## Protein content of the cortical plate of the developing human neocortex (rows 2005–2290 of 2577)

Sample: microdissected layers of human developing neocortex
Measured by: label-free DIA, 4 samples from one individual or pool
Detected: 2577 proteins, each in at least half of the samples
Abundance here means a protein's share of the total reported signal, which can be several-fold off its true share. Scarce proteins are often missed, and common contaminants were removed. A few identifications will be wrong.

2005. P0DOX5 (Immunoglobulin gamma-1 heavy chain) [58 ppm]
2006. ABHD6 [58 ppm]
2007. NIT2 [58 ppm]
2008. DIRAS1 [58 ppm]
2009. RBM28 [58 ppm]
2010. NDUFS4 [58 ppm]
2011. RHEB [58 ppm]
2012. PDLIM1 [57 ppm]
2013. PPP4R3B [57 ppm]
2014. EIF2B1 [57 ppm]
2015. TPD52L2 [57 ppm]
2016. FAM50B [57 ppm]
2017. EXOC3 [57 ppm]
2018. TOR1AIP1 [57 ppm]
2019. SMARCAD1 [57 ppm]
2020. DUSP3 [56 ppm]
2021. EIF3K [56 ppm]
2022. EIF3M [56 ppm]
2023. FAM171A2 [56 ppm]
2024. EIF3J [56 ppm]
2025. TCAF1 [56 ppm]
2026. MYD88 [56 ppm]
2027. VPS33B [56 ppm]
2028. RCN1 [56 ppm]
2029. IVD [56 ppm]
2030. LANCL2 [56 ppm]
2031. CRYGD [56 ppm]
2032. ABI1 [56 ppm]
2033. RRM1 [55 ppm]
2034. UHRF2 [55 ppm]
2035. DDX47 [55 ppm]
2036. KAT7 [55 ppm]
2037. TNPO2 [55 ppm]
2038. ABCF1 [55 ppm]
2039. LDB2 [55 ppm]
2040. SETMAR [55 ppm]
2041. POLDIP2 [55 ppm]
2042. ATP5MK [55 ppm]
2043. CAPG [55 ppm]
2044. PUS1 [55 ppm]
2045. TFRC [54 ppm]
2046. SPTBN5 [54 ppm]
2047. DPM1 [54 ppm]
2048. RRP1B [54 ppm]
2049. RAB12 [54 ppm]
2050. TP53RK [54 ppm]
2051. GPC2 [54 ppm]
2052. ATP2C1 [54 ppm]
2053. MAP2K6 [54 ppm]
2054. APPL1 [53 ppm]
2055. CIZ1 [53 ppm]
2056. POLR2G [53 ppm]
2057. ASRGL1 [53 ppm]
2058. USP24 [53 ppm]
2059. ACTG1 [53 ppm]
2060. DCLK2 [53 ppm]
2061. GFPT1 [53 ppm]
2062. NCAM2 [53 ppm]
2063. EHD3 [53 ppm]
2064. NT5C2 [53 ppm]
2065. PPIG [53 ppm]
2066. RAP1BL [53 ppm]
2067. VSNL1 [53 ppm]
2068. NOP9 [52 ppm]
2069. IGBP1 [52 ppm]
2070. ZNF512B [52 ppm]
2071. SAR1B [52 ppm]
2072. CYB5R1 [52 ppm]
2073. TUBB8 [52 ppm]
2074. PRPF39 [52 ppm]
2075. RFC3 [52 ppm]
2076. TLN2 [52 ppm]
2077. MCM4 [52 ppm]
2078. RAI14 [52 ppm]
2079. TMOD2 [52 ppm]
2080. ITSN1 [52 ppm]
2081. EHBP1 [51 ppm, detected in 3 of 4]
2082. MAZ [51 ppm]
2083. AASS [51 ppm]
2084. SH3BGRL [51 ppm]
2085. MED14 [51 ppm]
2086. UBE2D4 [51 ppm]
2087. LEO1 [51 ppm]
2088. PRRC2C [51 ppm]
2089. ELP3 [51 ppm]
2090. C5orf24 [50 ppm]
2091. ZNF148 [50 ppm]
2092. SRGAP1 [50 ppm]
2093. EHMT1 [50 ppm]
2094. SREK1 [50 ppm]
2095. PPWD1 [50 ppm]
2096. PATZ1 [50 ppm]
2097. PNPLA8 [50 ppm]
2098. PTK2 [50 ppm]
2099. DNPEP [49 ppm]
2100. CISD1 [49 ppm]
2101. METTL3 [49 ppm]
2102. NMT1 [49 ppm]
2103. RAB8A [49 ppm]
2104. WDR41 [49 ppm]
2105. QNG1 [49 ppm]
2106. NFYC [49 ppm]
2107. PLEC [49 ppm]
2108. RING1 [49 ppm]
2109. MORF4L2 [49 ppm]
2110. DERPC [49 ppm]
2111. ATP2A3 [48 ppm]
2112. H2BC14 [48 ppm]
2113. CHD2 [48 ppm]
2114. UBQLN4 [48 ppm]
2115. TLK2 [48 ppm]
2116. HMOX2 [48 ppm]
2117. ACAD9 [48 ppm]
2118. CARMIL2 [48 ppm]
2119. NAPG [48 ppm]
2120. TCF25 [48 ppm]
2121. ADSL [48 ppm]
2122. MBTD1 [48 ppm]
2123. FLOT1 [48 ppm]
2124. RAC2 [47 ppm]
2125. ZMYND8 [47 ppm]
2126. ALKBH5 [47 ppm]
2127. ADGRG1 [47 ppm]
2128. FIS1 [47 ppm]
2129. RBX1 [47 ppm]
2130. BCAS2 [47 ppm]
2131. FAM98A [47 ppm]
2132. TRMT112 [47 ppm]
2133. NUP54 [47 ppm]
2134. MOB1B [47 ppm]
2135. CDC42BPB [47 ppm]
2136. SMC2 [47 ppm]
2137. CTDSPL2 [47 ppm]
2138. UCHL5 [46 ppm]
2139. PON2 [46 ppm]
2140. NUP62 [46 ppm]
2141. HBZ [46 ppm]
2142. PBX1 [46 ppm]
2143. ZW10 [46 ppm]
2144. FAT3 [46 ppm]
2145. EXOSC1 [45 ppm]
2146. RSRC2 [45 ppm]
2147. HGS [45 ppm]
2148. NADK2 [45 ppm]
2149. MCM6 [45 ppm]
2150. ALDH1B1 [45 ppm]
2151. OCIAD1 [44 ppm]
2152. CHMP3 [44 ppm]
2153. ATP6V0A1 [44 ppm]
2154. BCKDHA [44 ppm]
2155. HSDL2 [44 ppm]
2156. UBR7 [44 ppm]
2157. ISOC1 [44 ppm]
2158. BROX [44 ppm]
2159. CAMK2G [44 ppm, detected in 3 of 4]
2160. CAMKV [44 ppm]
2161. NBN [44 ppm]
2162. BOP1 [44 ppm]
2163. MFF [44 ppm]
2164. AKR7L [44 ppm]
2165. WDR97 [44 ppm]
2166. DNAJB1 [43 ppm]
2167. LSG1 [43 ppm]
2168. INTS1 [43 ppm]
2169. USP15 [43 ppm]
2170. EIF4G3 [43 ppm]
2171. AP1S2 [43 ppm]
2172. EMSY [43 ppm]
2173. PREX1 [43 ppm]
2174. LSM14A [43 ppm]
2175. SUCLG1 [43 ppm]
2176. IGF2R [43 ppm]
2177. TOX3 [42 ppm]
2178. GOLGA2 [42 ppm]
2179. CALU [42 ppm]
2180. IGF1R [42 ppm]
2181. RBP4 [42 ppm]
2182. TSC2 [42 ppm]
2183. DES [42 ppm]
2184. LRPAP1 [42 ppm]
2185. SEC61A2 [42 ppm]
2186. SDCBP [42 ppm]
2187. YES1 [42 ppm]
2188. THOC5 [42 ppm]
2189. PRKCA [41 ppm]
2190. PLIN3 [41 ppm]
2191. PEF1 [41 ppm]
2192. TBL3 [41 ppm]
2193. MMAB [41 ppm]
2194. MON2 [41 ppm]
2195. WDR36 [41 ppm]
2196. PI4KA [41 ppm]
2197. HBD [41 ppm]
2198. CWF19L1 [41 ppm]
2199. GTDC1 [41 ppm]
2200. SRPRB [41 ppm]
2201. SNX6 [40 ppm]
2202. SOD2 [40 ppm]
2203. NSD3 [40 ppm]
2204. TLN1 [40 ppm]
2205. ELAVL2 [40 ppm]
2206. ELOA [39 ppm]
2207. CTTNBP2 [39 ppm]
2208. ASCC3 [39 ppm]
2209. KIF1A [39 ppm]
2210. NOC2L [39 ppm]
2211. EP300 [39 ppm]
2212. PPP1R12A [39 ppm]
2213. ELP1 [39 ppm]
2214. HSPA4L [39 ppm]
2215. TUBG1 [39 ppm]
2216. TNKS1BP1 [39 ppm]
2217. POLD2 [39 ppm]
2218. RBBP7 [39 ppm]
2219. FLNB [39 ppm]
2220. SEC24B [39 ppm]
2221. IQGAP1 [39 ppm]
2222. TPT1 [39 ppm]
2223. DUS3L [38 ppm]
2224. TSPAN18 [38 ppm]
2225. UQCRB [38 ppm]
2226. ARVCF [38 ppm]
2227. ZMYM2 [38 ppm]
2228. LRWD1 [38 ppm]
2229. CENPB [38 ppm]
2230. SOD1 [38 ppm]
2231. GATD3 [38 ppm]
2232. ROCK2 [38 ppm]
2233. ZC3H11A [38 ppm]
2234. MFAP1 [38 ppm]
2235. SKIC3 [38 ppm]
2236. RBM6 [38 ppm]
2237. RFC2 [38 ppm]
2238. EPB41 [38 ppm]
2239. MCMBP [38 ppm]
2240. MAD1L1 [38 ppm]
2241. RPRD2 [38 ppm]
2242. CARS1 [37 ppm]
2243. DCPS [37 ppm]
2244. FUNDC2 [37 ppm]
2245. WIZ [37 ppm]
2246. TMLHE [37 ppm]
2247. CALD1 [37 ppm]
2248. LDHAL6B [37 ppm]
2249. CORO1B [36 ppm]
2250. KYAT3 [36 ppm]
2251. PLXNA3 [36 ppm]
2252. UFC1 [36 ppm]
2253. ADK [36 ppm]
2254. FYN [36 ppm]
2255. RPS15 [36 ppm]
2256. EFNB1 [36 ppm]
2257. RNASEH2A [36 ppm]
2258. CMBL [36 ppm]
2259. NVL [36 ppm]
2260. RELA [36 ppm]
2261. CAPNS1 [36 ppm]
2262. MCAM [36 ppm]
2263. SMAD2 [36 ppm]
2264. MACROD1 [36 ppm]
2265. OSGEP [36 ppm]
2266. MCTS1 [36 ppm]
2267. LMNA [36 ppm]
2268. GIGYF2 [35 ppm]
2269. TWF2 [35 ppm]
2270. ZC3H15 [35 ppm]
2271. RALYL [35 ppm]
2272. ACTA1 [35 ppm]
2273. SCP2 [35 ppm]
2274. DYNLL2 [35 ppm]
2275. PUS7 [35 ppm]
2276. PLXNA2 [34 ppm]
2277. KRT19 [34 ppm]
2278. SMAP [34 ppm]
2279. HTRA2 [34 ppm]
2280. RRP1 [34 ppm]
2281. ZYX [34 ppm]
2282. EXOSC8 [34 ppm]
2283. ICE1 [34 ppm]
2284. PPP2R5C [34 ppm]
2285. NUCKS1 [33 ppm]
2286. VPS4B [33 ppm]
2287. PSME2 [33 ppm]
2288. NSD2 [33 ppm]
2289. PRRC2A [33 ppm]
2290. ALDH1A1 [33 ppm]